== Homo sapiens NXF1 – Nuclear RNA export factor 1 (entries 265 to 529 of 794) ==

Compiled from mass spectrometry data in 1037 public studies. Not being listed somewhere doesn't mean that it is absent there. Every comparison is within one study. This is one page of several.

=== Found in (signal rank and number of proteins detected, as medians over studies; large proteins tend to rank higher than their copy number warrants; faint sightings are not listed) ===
OVCAR-3 cells [#2200 of 8700 (2 studies, 1700 to 2800)]
ME-1 cells [#1800 of 5800 (1 study)]
NB4 cells [#1700 of 4900 (2 studies, 1600 to 1800)]
Caco-2 cells (Homo sapiens with Severe acute respiratory syndrome coronavirus 2) [#1700 of 5100 (4 studies, 1400 to 2400)]
umbilical vein endothelial cells [#1800 of 5600 (4 studies, 960 to 2900)]
BE(2)-C cells [#1800 of 5400 (2 studies, 870 to 2700)]
SET-2 cells [#1900 of 5900 (1 study)]
urothelial cells [#2100 of 7500 (1 study)]
WPMY-1 cells [#1300 of 3100 (1 study)]
peripheral blood mononuclear cells [#1900 of 6100 (4 studies, 1400 to 2600)]
Huh7 cells (Homo sapiens with MERS coronavirus) [#2000 of 6900 (1 study)]
differentiated SH-SY5Y cells [#880 of 1300 (1 study)]
urothelial tumoroids [#1500 of 3800 (1 study)]
OMM2.5 cells [#1400 of 3400 (1 study)]
PeTa cells [#1500 of 3700 (1 study)]
HepG2 cells [#1900 of 6000 (20 studies, middle half 1500 to 2200)]
Mast97 cells [#2300 of 8700 (1 study)]
HT-29 cells [#2100 of 7500 (5 studies, 410 to 3500)]
NCH82 cells [#1300 of 2600 (1 study)]
U-87 MG cells [#2100 of 7400 (3 studies, 1600 to 2800)]
K562 cells [#1900 of 6100 (21 studies, middle half 1600 to 2400)]
UPMD2 cells [#1400 of 3200 (1 study)]
MDA-MB-435 cells [#1100 of 2000 (1 study)]
MAST109 cells [#2300 of 8700 (1 study)]
HEK293 Flp-In cells [#2300 of 8400 (1 study)]
MM6 cells [#1900 of 5900 (1 study)]
MKL-1 cells (Homo sapiens with Merkel cell polyomavirus) [#1600 of 3900 (1 study)]
BEAS-2B cells [#1800 of 5200 (2 studies)]
imBMEP-A cells [#1500 of 3500 (1 study)]
KMS-34 cells [#1700 of 4700 (1 study)]
KARPAS-45 cells [#1500 of 3400 (1 study)]
92-1 cells [#1400 of 2900 (1 study)]
MV4-11 cells [#2000 of 6300 (6 studies, 1600 to 2100)]
THP-1 macrophages [#1800 of 4800 (8 studies, middle half 1500 to 2200)]
internal thoracic artery endothelial cells [#1400 of 3000 (1 study)]
1411H cells [#1200 of 2100 (1 study)]
BT-20 cells [#2300 of 8100 (1 study)]
T2 cells [#1700 of 4700 (1 study)]
KCNR cells [#2400 of 8700 (1 study)]
Mono-Mac-6 cells [#2000 of 6000 (1 study)]
SIG-M5 cells [#1900 of 5800 (1 study)]
metastatic pancreatic ductal adenocarcinoma tumor [#2100 of 7000 (1 study)]
A549-ACE2 cells (Homo sapiens with Severe acute respiratory syndrome coronavirus 2) [#1900 of 5700 (3 studies, 1300 to 2600)]
OE33 cells [#1700 of 4600 (2 studies, 1600 to 1900)]
thymus [#1400 of 3100 (1 study)]
LN-229 cells [#1400 of 2900 (1 study)]
U937 cells [#1900 of 5400 (6 studies, 1200 to 2300)]
A549 cells [#2100 of 6500 (23 studies, middle half 1600 to 2600)]
WM239A cells [#2200 of 7200 (1 study)]
NUGC cells [#1200 of 2200 (1 study)]
A1847 cells [#1700 of 4400 (1 study)]
ML-2 cells [#2000 of 5800 (1 study)]
cardiac organoids [#1800 of 5000 (2 studies, 1000 to 2600)]
Ewing sarcoma cells [#2200 of 7300 (1 study)]
A549-hACE2 cells (Homo sapiens with Severe acute respiratory syndrome coronavirus 2) [#2100 of 6700 (1 study)]
Kasumi-1 cells [#1700 of 4500 (3 studies, 1200 to 1900)]
Panc 10.05 cells [#1900 of 5500 (1 study)]
monocytes [#1500 of 3400 (2 studies, 870 to 2200)]
IGROV1 cells [#1900 of 5200 (1 study)]
SW1463 cells [#2400 of 8600 (1 study)]
neural stem cell spheroids [#1400 of 2600 (1 study)]
A549-hACE2 cells [#2200 of 6700 (1 study)]
ALL-SIL cells [#1500 of 3300 (1 study)]
OKF6/TERT1 cells [#1700 of 4100 (1 study)]
PL-21 cells [#2000 of 5700 (1 study)]
CHLA-266 cells [#1400 of 2700 (1 study)]
small airway [#1400 of 2600 (1 study)]
CD4+ CAR-T cells [#1900 of 5100 (1 study)]
NT2-D1 cells [#1800 of 4800 (1 study)]
MCF10A cells [#2100 of 6300 (7 studies, 1400 to 3200)]
cortical plate [#1300 of 2600 (1 study)]
regulatory T cells [#1500 of 3100 (1 study)]
high-grade glioma [#1800 of 4600 (1 study)]
skin tumor [#2200 of 6500 (1 study)]
iPSC-derived retinal pigment epithelium [#2300 of 7600 (1 study)]
RCC4 cells [#2100 of 6300 (1 study)]
U251 cells [#2000 of 5400 (3 studies, 1400 to 2800)]
Jurkat cells [#2200 of 6300 (16 studies, middle half 1700 to 2500)]
IMR-90 cells [#2300 of 7500 (1 study)]
SUM159PT cells [#2000 of 5600 (5 studies, 760 to 2600)]
AGS cells [#2000 of 5300 (3 studies, 1500 to 2300)]
Ishikawa cells [#2000 of 5400 (2 studies, 1700 to 2300)]
OV81.2 cells [#2300 of 7200 (1 study)]
MRC-5 cells (Homo sapiens with Simian adenovirus Y25 with Severe acute respiratory syndrome coronavirus 2) [#2100 of 5900 (1 study)]
Huh1 cells [#2100 of 5900 (2 studies, 2000 to 2100)]
iPSC-derived neurons [#2200 of 6800 (6 studies, 960 to 3700)]
cancer-associated fibroblasts [#2200 of 6700 (2 studies, 1800 to 2600)]
JHOC-5 cells [#2300 of 6900 (2 studies, 1900 to 2600)]
HEL cells [#2000 of 5500 (1 study)]
hTERT RPE-1 cells [#2300 of 7100 (3 studies, 1400 to 2500)]
epithelium overlying fibroblastic foci [#1400 of 2500 (1 study)]
EOL-1 cells [#2100 of 5900 (1 study)]
right atrium [#2000 of 5300 (1 study)]
MM.1S cells [#2100 of 5900 (7 studies, 620 to 3200)]
T cells [#1800 of 4400 (5 studies, 1700 to 2400)]
naive T cells [#2000 of 5400 (1 study)]
conventional CD4+ T cells [#1500 of 3000 (1 study)]
ChiPS4 cells [#1700 of 3900 (1 study)]
NIH:OVCAR-3 cells [#1900 of 4900 (1 study)]
synovial membrane [#2300 of 7000 (1 study)]
A-498 cells [#2400 of 7400 (1 study)]
naive pluripotent stem cells [#1800 of 4300 (1 study)]
memory T cells [#2100 of 5500 (1 study)]
SK-N-SH cells (Homo sapiens with West Nile virus) [#1600 of 3200 (1 study)]
MRC-5 cells [#2100 of 5900 (1 study)]
H1299 cells [#2400 of 7300 (3 studies, 1600 to 4200)]
NCI-H838 cells [#1600 of 3100 (1 study)]
QBI-293 cells [#2400 of 7000 (1 study)]
HFF-1 cells (Homo sapiens with Human betaherpesvirus 5) [#2000 of 5100 (1 study)]
SK-N-SH cells [#1600 of 3300 (1 study)]
low-grade serous ovarian carcinoma cell lines [#2100 of 5500 (1 study)]
MO3.13 cells [#1600 of 3200 (1 study)]
NCI-H1975 cells [#2100 of 5500 (2 studies, 1800 to 2400)]
astrocytes (Homo sapiens with Human immunodeficiency virus 1 with Severe acute respiratory syndrome coronavirus 2) [#2100 of 5600 (1 study)]
SK-N-SH cells (Homo sapiens with Japanese encephalitis virus) [#1600 of 3200 (1 study)]
SK-MEL-2 cells [#2300 of 6600 (1 study)]
kidney tubular epithelial cells [#2700 of 9200 (1 study)]
diffuse intrinsic pontine glioma cells [#1500 of 2600 (1 study)]
breast cell lines [#1400 of 2300 (1 study)]
colon cancer cells [#2200 of 6100 (1 study)]
HSMM-C3 cells [#1800 of 4100 (1 study)]
low-density neutrophils [#1600 of 3200 (1 study)]
SCaBER cells [#2100 of 5400 (1 study)]
soleus muscle [#2200 of 5800 (1 study)]
HFFF2 cells [#2400 of 6700 (1 study)]
urothelial tumor cells [#1800 of 3700 (1 study)]
dermal lymphatic endothelial cells [#2000 of 4600 (1 study)]
brain endothelial cells [#2700 of 8500 (1 study)]
Burkitt lymphoma tumor [#2000 of 4900 (1 study)]
peripheral blood leukocytes [#1900 of 4100 (1 study)]
HEK293T cells (Homo sapiens with Severe acute respiratory syndrome coronavirus 2) [#2100 of 5200 (1 study)]
left atrium [#2100 of 5300 (1 study)]
breast tumor [#2000 of 4600 (5 studies, 1700 to 2800)]
H441 cells [#2600 of 7600 (3 studies, 1900 to 3100)]
HFF-1 cells [#2200 of 5400 (3 studies, 570 to 3100)]
BT-474 cells [#2200 of 5800 (4 studies, 440 to 2400)]
coronary artery endothelial cells [#2000 of 4700 (3 studies, 1800 to 2200)]
UPMM3 cells [#1700 of 3200 (1 study)]
MKN cells [#1400 of 2200 (1 study)]
DU145 cells [#2300 of 6200 (2 studies, 2000 to 2700)]
A431/CCKBR cells [#1800 of 3500 (1 study)]
patient-derived tumoroids [#2400 of 6600 (1 study)]
HPAF-II cells [#2100 of 4900 (1 study)]
MOLM-13 cells [#2100 of 4800 (4 studies, 1600 to 2500)]
ERα-CALUX cells [#2000 of 4700 (1 study)]
HBEC3-KT cells [#2000 of 4600 (1 study)]
bone marrow plasma cells [#2300 of 5900 (1 study)]
frontal lobe [#1600 of 3000 (1 study)]
cerebral organoids [#2300 of 6100 (7 studies, 1600 to 3900)]
ovarian tumor [#2600 of 7300 (3 studies, 1200 to 3000)]
astrocytes [#1900 of 4000 (2 studies, 1500 to 2300)]
ventricular zone [#1500 of 2600 (1 study)]
cortical organoids [#2100 of 4900 (4 studies, 1500 to 2700)]
NCI-H1568 cells [#2600 of 7200 (1 study)]
MDA-MB-231-LM2 cells [#2300 of 5600 (1 study)]
astrocytes (Homo sapiens with Severe acute respiratory syndrome coronavirus 2) [#2300 of 5600 (1 study)]
iPSC-derived cortical neurons [#2200 of 5500 (2 studies, 2100 to 2400)]
brain microvascular endothelial cells [#2100 of 4900 (5 studies, 2000 to 2400)]
DKFZ-BT40 cells [#2300 of 5600 (1 study)]
CD8+ CAR-T cells [#2400 of 6400 (1 study)]
colon organoids [#2200 of 5400 (2 studies, 2200 to 2300)]
DLD-1 cells [#1900 of 3800 (9 studies, middle half 1400 to 2000)]
CaOV3 cells [#2200 of 5000 (1 study)]
H460 cells [#2500 of 6500 (1 study)]
RT-112 cells [#1600 of 2600 (1 study)]
SCC-25 cells [#1800 of 3300 (1 study)]
OCI-AML3 cells [#2000 of 4300 (3 studies, 1600 to 2400)]
blood neutrophils [#2100 of 4500 (3 studies, 1800 to 2400)]
iPSC-derived cardioids [#2100 of 4600 (1 study)]
WM-266-4 cells [#1500 of 2500 (1 study)]
aortic endothelial cells [#2900 of 8600 (1 study)]
AsPC-1 cells [#2300 of 5300 (2 studies, 2100 to 2400)]
teratoma [#1800 of 3400 (1 study)]
ARPE-19 cells [#2500 of 6600 (2 studies, 2400 to 2600)]
lung endothelial cells [#2900 of 8500 (1 study)]
NCI-H1650 cells [#1800 of 3300 (1 study)]
placenta barrier model [#2600 of 7000 (1 study)]
pancreatic neuroendocrine neoplasm [#2600 of 7000 (1 study)]
HPNE cells [#2200 of 4900 (1 study)]
CHME3 cells [#1900 of 3800 (1 study)]
intermediate monocytes [#2000 of 4100 (1 study)]
LPS141 cells [#2600 of 6600 (1 study)]
2102Ep cells [#1800 of 3200 (1 study)]
iPSC-derived astrocytes (Homo sapiens with JC polyomavirus) [#2700 of 7600 (1 study)]
Huh-7 Lunet cells [#1600 of 2700 (1 study)]
SK-BR-3 cells [#2100 of 4400 (2 studies, 1500 to 2700)]
LS174T cells [#2400 of 6000 (1 study)]
HepAD38 cells [#2100 of 4400 (1 study)]
HK-2 cells (Homo sapiens with Severe acute respiratory syndrome coronavirus 2) [#2100 of 4300 (1 study)]
H1792 cells [#1700 of 2900 (1 study)]
Caki-1 cells [#1800 of 3400 (1 study)]
hematopoietic stem cells [#1900 of 3500 (1 study)]
ovarian carcinoma [#2100 of 4400 (1 study)]
kidney endothelial cells [#2900 of 8500 (1 study)]
enteroids [#2500 of 6300 (1 study)]
jejunal enteroids [#2600 of 6700 (1 study)]
iPSC-derived cardiomyocyte differentiation culture [#2100 of 4400 (1 study)]
nasal epithelium ALI culture (Homo sapiens with Severe acute respiratory syndrome coronavirus 2) [#2100 of 4300 (1 study)]
articular chondrocytes [#2700 of 7200 (1 study)]
NCI-H2030 cells [#2400 of 5600 (2 studies, 2200 to 2600)]
DAOY cells [#2500 of 5900 (2 studies, 1900 to 3000)]
ES-2 cells [#2200 of 4800 (1 study)]
PC-3 and PC-3M cells [#1600 of 2600 (1 study)]
A549 cells (Homo sapiens with Influenza B virus) [#2400 of 5300 (1 study)]
nasal epithelium ALI culture [#2100 of 4300 (1 study)]
HT-1080 cells [#2300 of 5000 (5 studies, 1000 to 2700)]
UPMM2 cells [#1800 of 3000 (1 study)]
monocyte-derived macrophages [#2500 of 5800 (3 studies, 2300 to 3600)]
HMy2.C1R cells [#2900 of 7700 (1 study)]
RD cells (Homo sapiens with Enterovirus A71) [#1700 of 2600 (1 study)]
NCI-H292 cells [#2500 of 6000 (1 study)]
SK-OV-3 cells [#2300 of 4800 (3 studies, 1500 to 2300)]
HK-2 cells [#2200 of 4600 (2 studies, 1600 to 2900)]
cardiac endothelial cells [#3000 of 8400 (1 study)]
PC-3 cells [#2500 of 5800 (10 studies, middle half 1700 to 2700)]
iPSC-derived macrophages [#2800 of 7200 (2 studies, 2600 to 3000)]
NCI-H23 cells [#2600 of 6100 (2 studies, 2200 to 2900)]
induced regulatory T cells [#2000 of 3500 (1 study)]
LGG275 astrocytoma cells [#2400 of 5300 (1 study)]
skin-derived mast cells [#2100 of 4100 (1 study)]
MEG-01 cells [#2800 of 7300 (2 studies, 2100 to 3600)]
neutrophils [#1800 of 3000 (3 studies, 1800 to 2400)]
NBL-S cells [#2100 of 3900 (1 study)]
lung [#2800 of 7300 (4 studies, 2100 to 3300)]
CD8+ T cells [#1800 of 2900 (1 study)]
SeAx cells [#2000 of 3500 (1 study)]
dentate gyrus [#2300 of 4900 (1 study)]
OCI cells [#1800 of 2900 (1 study)]
colorectal tumor [#3000 of 8000 (2 studies, 2200 to 3900)]
OVSAHO cells [#2400 of 5000 (1 study)]
lung tumor [#2700 of 6600 (3 studies, 2000 to 2800)]
OCI-AML2 cells [#2500 of 5200 (2 studies, 1900 to 3000)]
endothelial colony forming cells [#3100 of 8300 (1 study)]
kidney cortex [#2700 of 6200 (1 study)]
kidney tubulointerstitium [#2800 of 6800 (1 study)]
GAMG cells [#2900 of 7000 (2 studies, 2700 to 3000)]
Huh7 xenograft tumor (Homo sapiens with Mus musculus) [#2300 of 4400 (1 study)]
A549 cells (Homo sapiens with Severe acute respiratory syndrome coronavirus 2) [#2300 of 4500 (3 studies, 2100 to 2700)]
honeycomb cyst airway [#2000 of 3500 (1 study)]
pancreatic islets [#2600 of 5800 (2 studies, 2400 to 2900)]
Expi293F cells [#2000 of 3400 (1 study)]
keratinocytes [#2200 of 4200 (3 studies, 1700 to 2400)]
HMEC-1 cells [#2000 of 3300 (1 study)]
HCT-15 cells [#2500 of 5400 (1 study)]
organotypic epidermis [#2800 of 6700 (1 study)]
JSQ-3 cells [#2000 of 3300 (1 study)]
midbrain organoids [#2800 of 6300 (1 study)]
pancreatic tumor [#3200 of 8200 (2 studies, 2900 to 3500)]
KURAMOCHI cells [#2500 of 5100 (1 study)]
SK-N-SH cells (Homo sapiens with Severe acute respiratory syndrome coronavirus 2) [#2400 of 4600 (1 study)]
LX-2 cells [#3000 of 7300 (2 studies, 2100 to 3900)]
SNU-387 cells [#2800 of 6300 (2 studies)]
stratum corneum [#2100 of 3500 (1 study)]
mammary epithelial and breast cancer cell lines [#2300 of 4300 (1 study)]
AC16 cells [#2900 of 6500 (2 studies, 2000 to 3800)]
A549-ACE2 cells (Homo sapiens with Severe acute respiratory syndrome-related coronavirus) [#2700 of 5700 (1 study)]
granulosa cells [#2600 of 5200 (2 studies, 2500 to 2600)]
liver endothelial cells [#3300 of 8400 (1 study)]
SW48 cells [#2100 of 3400 (1 study)]
stem cell-derived cardiomyocyte aggregates [#2200 of 4000 (1 study)]
EBC-1 cells [#3000 of 7100 (1 study)]
activated CD4+ T cells [#2100 of 3400 (1 study)]
trophectoderm stem cells [#2000 of 3000 (1 study)]
neuroepithelial stem cells [#2000 of 3200 (1 study)]
THP-1 cells (Homo sapiens with Semliki Forest virus) [#2500 of 4900 (1 study)]